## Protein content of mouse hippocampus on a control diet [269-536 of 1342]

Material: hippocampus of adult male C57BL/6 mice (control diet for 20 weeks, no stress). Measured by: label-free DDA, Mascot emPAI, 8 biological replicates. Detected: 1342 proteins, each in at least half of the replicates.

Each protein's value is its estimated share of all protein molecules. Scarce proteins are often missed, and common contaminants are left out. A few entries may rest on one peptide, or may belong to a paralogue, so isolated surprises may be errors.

| gene name | name | share (%) |
| --- | --- | --- |
| Fkbp1a | Peptidyl-prolyl cis-trans isomerase FKBP1A | 0.1 |
| Otub1 | Ubiquitin thioesterase OTUB1 | 0.1 |
| Cox7a2 | Cytochrome c oxidase subunit 7A2, mitochondrial | 0.099 |
| Atp1b2 | Sodium/potassium-transporting ATPase subunit beta-2 | 0.099 |
| Atp2b2 | Plasma membrane calcium-transporting ATPase 2 | 0.099 |
| Ppp2ca | Serine/threonine-protein phosphatase 2A catalytic subunit alpha isoform | 0.099 |
| Akr1a1 | Aldo-keto reductase family 1 member A1 | 0.098 |
| Capza2 | F-actin-capping protein subunit alpha-2 | 0.098 |
| Atp5f1c | ATP synthase F(1) complex subunit gamma, mitochondrial | 0.098 |
| Gnai2 | Guanine nucleotide-binding protein G(i) subunit alpha-2 | 0.097 |
| Pitpna | Phosphatidylinositol transfer protein alpha isoform | 0.097 |
| Dpysl3 | Dihydropyrimidinase-related protein 3 | 0.097 |
| Add1 | Alpha-adducin | 0.097 |
| Ndufs1 | NADH-ubiquinone oxidoreductase 75 kDa subunit, mitochondrial | 0.096 |
| Rhoa | Transforming protein RhoA | 0.096 |
| Gstp1 | Glutathione S-transferase P 1 | 0.095 |
| Hspa12a | Heat shock 70 kDa protein 12A | 0.095 |
| Pcsk1n | ProSAAS | 0.095 |
| Ncdn | Neurochondrin | 0.095 |
| Gls | Glutaminase kidney isoform, mitochondrial | 0.095 |
| Hsbp1 | Heat shock factor-binding protein 1 | 0.095 |
| Phf24 | PHD finger protein 24 | 0.094 |
| Lasp1 | LIM and SH3 domain protein 1 | 0.094 |
| Ran | GTP-binding nuclear protein Ran | 0.094 |
| Cnrip1 | CB1 cannabinoid receptor-interacting protein 1 | 0.094 |
| Aldh5a1 | Succinate-semialdehyde dehydrogenase, mitochondrial | 0.094 |
| Prdx3 | Thioredoxin-dependent peroxide reductase, mitochondrial | 0.093 |
| Prkcb | Protein kinase C beta type | 0.093 |
| Dld | Dihydrolipoyl dehydrogenase, mitochondrial | 0.092 |
| Cpne6 | Copine-6 | 0.092 |
| Cryab | Alpha-crystallin B chain | 0.091 |
| Srr | Serine racemase | 0.091 |
| Arl8b | ADP-ribosylation factor-like protein 8B | 0.091 |
| Cbr1 | Carbonyl reductase [NADPH] 1 | 0.091 |
| Eef2 | Elongation factor 2 | 0.091 |
| Cttn | Src substrate cortactin | 0.09 |
| Nsfl1c | NSFL1 cofactor p47 | 0.09 |
| Immt | MICOS complex subunit Mic60 | 0.09 |
| Pura | Transcriptional activator protein Pur-alpha | 0.09 |
| Ndufb3 | NADH dehydrogenase [ubiquinone] 1 beta subcomplex subunit 3 | 0.089 |
| Txn | Thioredoxin | 0.089 |
| Atp6v1h | V-type proton ATPase subunit H | 0.089 |
| Ndufa5 | NADH dehydrogenase [ubiquinone] 1 alpha subcomplex subunit 5 | 0.089 |
| Slc3a2 | Amino acid transporter heavy chain SLC3A2 | 0.088 |
| Map2k1 | Dual specificity mitogen-activated protein kinase kinase 1 | 0.088 |
| Fis1 | Mitochondrial fission 1 protein | 0.088 |
| Cct2 | T-complex protein 1 subunit beta | 0.087 |
| Cct8 | T-complex protein 1 subunit theta | 0.087 |
| Cntn1 | Contactin-1 | 0.087 |
| Capzb | F-actin-capping protein subunit beta | 0.087 |
| Pfkl | ATP-dependent 6-phosphofructokinase, liver type | 0.087 |
| Canx | Calnexin | 0.086 |
| Map1lc3b | Microtubule-associated protein 1 light chain 3 beta | 0.086 |
| Cisd1 | CDGSH iron-sulfur domain-containing protein 1 | 0.085 |
| Gda | Guanine deaminase | 0.085 |
| Ca2 | Carbonic anhydrase 2 | 0.085 |
| Usp5 | Ubiquitin carboxyl-terminal hydrolase 5 | 0.085 |
| Snap91 | Clathrin coat assembly protein AP180 | 0.085 |
| Atp5f1e | ATP synthase F(1) complex subunit epsilon, mitochondrial | 0.085 |
| Ptma | Prothymosin alpha | 0.084 |
| Brk1 | Protein BRICK1 | 0.084 |
| Cadps | Calcium-dependent secretion activator 1 | 0.084 |
| Dlat | Dihydrolipoyllysine-residue acetyltransferase component of pyruvate dehydrogenase complex, mitochondrial | 0.084 |
| Cct3 | T-complex protein 1 subunit gamma | 0.084 |
| Marcks | Myristoylated alanine-rich C-kinase substrate | 0.084 |
| Hint1 | Adenosine 5'-monophosphoramidase HINT1 | 0.084 |
| Septin7 | Septin-7 | 0.083 |
| Ndufb4 | NADH dehydrogenase [ubiquinone] 1 beta subcomplex subunit 4 | 0.083 |
| Ak4 | Adenylate kinase 4, mitochondrial | 0.083 |
| Ndufa9 | NADH dehydrogenase [ubiquinone] 1 alpha subcomplex subunit 9, mitochondrial | 0.082 |
| Diras2 | GTP-binding protein Di-Ras2 | 0.082 |
| Sdhb | Succinate dehydrogenase [ubiquinone] iron-sulfur subunit, mitochondrial | 0.082 |
| Ncam1 | Neural cell adhesion molecule 1 | 0.082 |
| Ap2a1 | AP-2 complex subunit alpha-1 | 0.082 |
| Dynll2 | Dynein light chain 2, cytoplasmic | 0.082 |
| Hsph1 | Heat shock protein 105 kDa | 0.081 |
| Rps12 | Small ribosomal subunit protein eS12 | 0.081 |
| Mt2 | Metallothionein-2 | 0.08 |
| Cndp2 | Cytosolic non-specific dipeptidase | 0.08 |
| Fabp5 | Fatty acid-binding protein 5 | 0.08 |
| Mog | Myelin-oligodendrocyte glycoprotein | 0.08 |
| Pgm1 | Phosphoglucomutase-1 | 0.08 |
| Actr1a | Alpha-centractin | 0.08 |
| Dynlrb1 | Dynein light chain roadblock-type 1 | 0.08 |
| Nefl | Neurofilament light polypeptide | 0.079 |
| Cap2 | Adenylyl cyclase-associated protein 2 | 0.078 |
| Map1lc3a | Microtubule-associated protein 1 light chain 3 alpha | 0.078 |
| Gnb1 | Guanine nucleotide-binding protein G(I)/G(S)/G(T) subunit beta-1 | 0.078 |
| Scrn1 | Secernin-1 | 0.078 |
| Vdac2 | Non-selective voltage-gated ion channel VDAC2 | 0.078 |
| Gmfb | Glia maturation factor beta | 0.078 |
| Ndufa10 | NADH dehydrogenase [ubiquinone] 1 alpha subcomplex subunit 10, mitochondrial | 0.078 |
| Cyrib | CYFIP-related Rac1 interactor B | 0.077 |
| Bdh1 | D-beta-hydroxybutyrate dehydrogenase, mitochondrial | 0.077 |
| Atp5md | ATP synthase membrane subunit DAPIT, mitochondrial | 0.077 |
| Scamp1 | Secretory carrier-associated membrane protein 1 | 0.077 |
| Septin6 | Septin-6 | 0.076 |
| Dynll1 | Dynein light chain 1, cytoplasmic | 0.076 |
| Arpc3 | Actin-related protein 2/3 complex subunit 3 | 0.076 |
| Npepps | Puromycin-sensitive aminopeptidase | 0.076 |
| Sirt2 | NAD-dependent protein deacetylase sirtuin-2 | 0.076 |
| Elob | Elongin-B | 0.076 |
| Rps27a | Ubiquitin-ribosomal protein eS31 fusion protein | 0.076 |
| Rap2a | Ras-related protein Rap-2a | 0.076 |
| Mtpn | Myotrophin | 0.075 |
| Actr1b | Beta-centractin | 0.075 |
| Mapt | Microtubule-associated protein tau | 0.075 |
| Sh3bgrl3 | SH3 domain-binding glutamic acid-rich-like protein 3 | 0.075 |
| Rab11a | Ras-related protein Rab-11A | 0.075 |
| Hprt1 | Hypoxanthine-guanine phosphoribosyltransferase | 0.075 |
| Ap2a2 | AP-2 complex subunit alpha-2 | 0.075 |
| Ahcyl1 | S-adenosylhomocysteine hydrolase-like protein 1 | 0.074 |
| Atp5pb | ATP synthase peripheral stalk subunit b, mitochondrial | 0.074 |
| Atp2a2 | Sarcoplasmic/endoplasmic reticulum calcium ATPase 2 | 0.073 |
| Ndufa7 | NADH dehydrogenase [ubiquinone] 1 alpha subcomplex subunit 7 | 0.073 |
| Atp5mj | ATP synthase F(0) complex subunit j, mitochondrial | 0.073 |
| Nptn | Neuroplastin | 0.072 |
| Ddah1 | N(G),N(G)-dimethylarginine dimethylaminohydrolase 1 | 0.072 |
| Septin3 | Neuronal-specific septin-3 | 0.072 |
| Pfkp | ATP-dependent 6-phosphofructokinase, platelet type | 0.072 |
| Aak1 | AP2-associated protein kinase 1 | 0.072 |
| Gria2 | Glutamate receptor 2 | 0.071 |
| Mbp | Myelin basic protein | 0.071 |
| Eef1g | Elongation factor 1-gamma | 0.071 |
| Rplp0 | Large ribosomal subunit protein uL10 | 0.07 |
| Slc17a7 | Vesicular glutamate transporter 1 | 0.07 |
| Tpt1 | Translationally-controlled tumor protein | 0.07 |
| Cct4 | T-complex protein 1 subunit delta | 0.07 |
| Ndufv1 | NADH dehydrogenase [ubiquinone] flavoprotein 1, mitochondrial | 0.07 |
| Ndufs2 | NADH dehydrogenase [ubiquinone] iron-sulfur protein 2, mitochondrial | 0.069 |
| Rab5b | Ras-related protein Rab-5B | 0.069 |
| Sh3bgrl | Adapter Sh3bgrl | 0.069 |
| Palm | Paralemmin-1 | 0.068 |
| Aldh2 | Aldehyde dehydrogenase, mitochondrial | 0.068 |
| Echs1 | Enoyl-CoA hydratase, mitochondrial | 0.068 |
| Ina | Alpha-internexin | 0.067 |
| P4hb | Protein disulfide-isomerase | 0.067 |
| Anxa7 | Annexin A7 | 0.067 |
| Cfl2 | Cofilin-2 | 0.066 |
| Rala | Ras-related protein Ral-A | 0.066 |
| Gsta4 | Glutathione S-transferase A4 | 0.066 |
| Psma2 | Proteasome subunit alpha type-2 | 0.066 |
| Eif4a2 | Eukaryotic initiation factor 4A-II | 0.065 |
| Fscn1 | Fascin | 0.065 |
| Mapk3 | Mitogen-activated protein kinase 3 | 0.065 |
| Hspa4l | Heat shock 70 kDa protein 4L | 0.065 |
| Mtco2 | Cytochrome c oxidase subunit 2 | 0.065 |
| Myl6 | Myosin light polypeptide 6 | 0.065 |
| Coro1a | Coronin-1A | 0.064 |
| Dpysl4 | Dihydropyrimidinase-related protein 4 | 0.064 |
| Tomm70 | Mitochondrial import receptor subunit TOM70 | 0.064 |
| Cst3 | Cystatin-C | 0.064 |
| Phb | Prohibitin | 0.064 |
| Ranbp1 | Ran-specific GTPase-activating protein | 0.064 |
| Sfxn5 | Sideroflexin-5 | 0.064 |
| Bpnt1 | 3'(2'),5'-bisphosphate nucleotidase 1 | 0.064 |
| Cacybp | Calcyclin-binding protein | 0.064 |
| Uqcr10 | Cytochrome b-c1 complex subunit 9 | 0.063 |
| Lin7a | Protein lin-7 homolog A | 0.063 |
| Ppp1r7 | Protein phosphatase 1 regulatory subunit 7 | 0.063 |
| Septin8 | Septin-8 | 0.062 |
| Prxl2a | Peroxiredoxin-like 2A | 0.062 |
| Qdpr | Dihydropteridine reductase | 0.062 |
| Actr3 | Actin-related protein 3 | 0.062 |
| Dbn1 | Drebrin | 0.062 |
| Atp5f1d | ATP synthase F(1) complex subunit delta, mitochondrial | 0.062 |
| Pdxp | Chronophin | 0.061 |
| Ndufs4 | NADH dehydrogenase [ubiquinone] iron-sulfur protein 4, mitochondrial | 0.061 |
| Cox4i1 | Cytochrome c oxidase subunit 4 isoform 1, mitochondrial | 0.061 |
| Cox6a1 | Cytochrome c oxidase subunit 6A1, mitochondrial | 0.061 |
| Gng12 | Guanine nucleotide-binding protein G(I)/G(S)/G(O) subunit gamma-12 | 0.061 |
| Phyhip | Phytanoyl-CoA hydroxylase-interacting protein | 0.06 |
| Prps1 | Ribose-phosphate pyrophosphokinase 1 | 0.06 |
| Dbnl | Drebrin-like protein | 0.06 |
| Epb41l1 | Band 4.1-like protein 1 | 0.06 |
| Cct7 | T-complex protein 1 subunit eta | 0.06 |
| Mtatp8 | ATP synthase F(0) complex subunit 8 | 0.06 |
| Stum | Protein stum homolog | 0.06 |
| Pgrmc1 | Membrane-associated progesterone receptor component 1 | 0.059 |
| Hagh | Hydroxyacylglutathione hydrolase, mitochondrial | 0.059 |
| Atp6v1g1 | V-type proton ATPase subunit G 1 | 0.059 |
| Tnr | Tenascin-R | 0.059 |
| Lgalsl | Galectin-related protein | 0.059 |
| Ap2s1 | AP-2 complex subunit sigma | 0.059 |
| Prrt2 | Proline-rich transmembrane protein 2 | 0.058 |
| Atp6v1d | V-type proton ATPase subunit D | 0.058 |
| Arpc5 | Actin-related protein 2/3 complex subunit 5 | 0.058 |
| Sdha | Succinate dehydrogenase [ubiquinone] flavoprotein subunit, mitochondrial | 0.058 |
| Rtn4 | Reticulon-4 | 0.058 |
| Taldo1 | Transaldolase | 0.057 |
| Rac1 | Ras-related C3 botulinum toxin substrate 1 | 0.057 |
| Ptms | Parathymosin | 0.057 |
| Ndufab1 | Acyl carrier protein, mitochondrial | 0.057 |
| Slc12a5 | Solute carrier family 12 member 5 | 0.057 |
| Uchl3 | Ubiquitin carboxyl-terminal hydrolase isozyme L3 | 0.056 |
| Lypla2 | Acyl-protein thioesterase 2 | 0.056 |
| Acot7 | Cytosolic acyl coenzyme A thioester hydrolase | 0.056 |
| Nherf1 | Na(+)/H(+) exchange regulatory cofactor NHE-RF1 | 0.056 |
| Ube2k | Ubiquitin-conjugating enzyme E2 K | 0.056 |
| Opa1 | Dynamin-like GTPase OPA1, mitochondrial | 0.056 |
| Vps29 | Vacuolar protein sorting-associated protein 29 | 0.056 |
| Cd81 | CD81 antigen | 0.055 |
| Arpc1a | Actin-related protein 2/3 complex subunit 1A | 0.055 |
| Ptpa | Serine/threonine-protein phosphatase 2A activator | 0.055 |
| Camk1d | Calcium/calmodulin-dependent protein kinase type 1D | 0.055 |
| Hnrnpa2b1 | Heterogeneous nuclear ribonucleoproteins A2/B1 | 0.055 |
| Slc1a3 | Excitatory amino acid transporter 1 | 0.055 |
| Rps20 | Small ribosomal subunit protein uS10 | 0.055 |
| Actr2 | Actin-related protein 2 | 0.055 |
| Septin11 | Septin-11 | 0.054 |
| Gprin1 | G protein-regulated inducer of neurite outgrowth 1 | 0.054 |
| Arhgdia | Rho GDP-dissociation inhibitor 1 | 0.054 |
| Apoo | MICOS complex subunit Mic26 | 0.054 |
| Cyb5a | Cytochrome b5 | 0.054 |
| Arpc5l | Actin-related protein 2/3 complex subunit 5-like protein | 0.054 |
| Fabp7 | Fatty acid-binding protein, brain | 0.054 |
| Gpd1l | Glycerol-3-phosphate dehydrogenase 1-like protein | 0.053 |
| Ptges3 | Prostaglandin E synthase 3 | 0.053 |
| Cct5 | T-complex protein 1 subunit epsilon | 0.053 |
| Synj1 | Synaptojanin-1 | 0.053 |
| Psma3 | Proteasome subunit alpha type-3 | 0.053 |
| Cadm2 | Cell adhesion molecule 2 | 0.053 |
| Dpysl5 | Dihydropyrimidinase-related protein 5 | 0.053 |
| Rps16 | Small ribosomal subunit protein uS9 | 0.052 |
| Gng7 | Guanine nucleotide-binding protein G(I)/G(S)/G(O) subunit gamma-7 | 0.052 |
| Atp5po | ATP synthase peripheral stalk subunit OSCP, mitochondrial | 0.052 |
| Pdcd5 | Programmed cell death protein 5 | 0.052 |
| Ppa1 | Inorganic pyrophosphatase | 0.051 |
| Pcp4l1 | Purkinje cell protein 4-like protein 1 | 0.051 |
| Rab8b | Ras-related protein Rab-8B | 0.051 |
| Phyhipl | Phytanoyl-CoA hydroxylase-interacting protein-like | 0.051 |
| Prkar2b | cAMP-dependent protein kinase type II-beta regulatory subunit | 0.051 |
| Nebl | LIM zinc-binding domain-containing Nebulette | 0.051 |
| Ociad2 | OCIA domain-containing protein 2 | 0.051 |
| H2bc1 | Histone H2B type 1-A | 0.051 |
| Pafah1b1 | Platelet-activating factor acetylhydrolase IB subunit beta | 0.051 |
| Snx12 | Sorting nexin-12 | 0.05 |
| Ppa2 | Inorganic pyrophosphatase 2, mitochondrial | 0.05 |
| Rtn3 | Reticulon-3 | 0.05 |
| Ogdh | 2-oxoglutarate dehydrogenase complex component E1 | 0.05 |
| Idh1 | Isocitrate dehydrogenase [NADP] cytoplasmic | 0.05 |
| Cstb | Cystatin-B | 0.049 |
| Atp5me | ATP synthase F(0) complex subunit e, mitochondrial | 0.049 |
| Ehd3 | EH domain-containing protein 3 | 0.049 |
| Suclg1 | Succinate--CoA ligase [ADP/GDP-forming] subunit alpha, mitochondrial | 0.049 |
| Ndufa3 | NADH dehydrogenase [ubiquinone] 1 alpha subcomplex subunit 3 | 0.048 |
| Rplp1 | Large ribosomal subunit protein P1 | 0.048 |
| Esd | S-formylglutathione hydrolase | 0.048 |
| Uqcrq | Cytochrome b-c1 complex subunit 8 | 0.048 |
| Gna11 | Guanine nucleotide-binding protein subunit alpha-11 | 0.048 |
| Ndufa11 | NADH dehydrogenase [ubiquinone] 1 alpha subcomplex subunit 11 | 0.048 |
| Rtn1 | Reticulon-1 | 0.047 |
| Efhd2 | EF-hand domain-containing protein D2 | 0.047 |
| Cct6a | T-complex protein 1 subunit zeta | 0.047 |
| Me1 | NADP-dependent malic enzyme | 0.047 |
| Ola1 | Obg-like ATPase 1 | 0.047 |
| Reep5 | Receptor expression-enhancing protein 5 | 0.047 |
| Impa1 | Inositol monophosphatase 1 | 0.047 |
| Idh2 | Isocitrate dehydrogenase [NADP], mitochondrial | 0.047 |
| Hsd17b10 | 3-hydroxyacyl-CoA dehydrogenase type-2 | 0.047 |
| Ndufs8 | NADH dehydrogenase [ubiquinone] iron-sulfur protein 8, mitochondrial | 0.047 |
| Itpa | Inosine triphosphate pyrophosphatase | 0.046 |
| Adh5 | Alcohol dehydrogenase class-3 | 0.046 |
| Mapre3 | Microtubule-associated protein RP/EB family member 3 | 0.046 |
| Ahcyl2 | Putative adenosylhomocysteinase 3 | 0.046 |
| Necap1 | Adaptin ear-binding coat-associated protein 1 | 0.046 |
| Pdxk | Pyridoxal kinase | 0.046 |
| Sv2a | Synaptic vesicle glycoprotein 2A | 0.046 |